**Canis lupus NOTCH2 Uncharacterized protein**

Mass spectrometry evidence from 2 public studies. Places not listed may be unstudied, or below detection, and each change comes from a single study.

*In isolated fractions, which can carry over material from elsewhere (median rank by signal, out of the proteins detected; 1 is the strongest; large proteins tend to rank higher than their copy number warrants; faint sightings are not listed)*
* cerebrospinal fluid, SEC fraction 4 | #320 of 1100 (1 study)
* dog uterine stromal cells, extracellular vesicles | #590 of 2200 (1 study)

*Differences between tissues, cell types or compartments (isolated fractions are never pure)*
* SEC fraction 3 vs SEC fraction 4, in pooled cerebrospinal fluid from dogs: 38-fold lower (n=3)
* SEC fraction 3 vs SEC fraction 5, in pooled cerebrospinal fluid from dogs: 20-fold lower (n=3)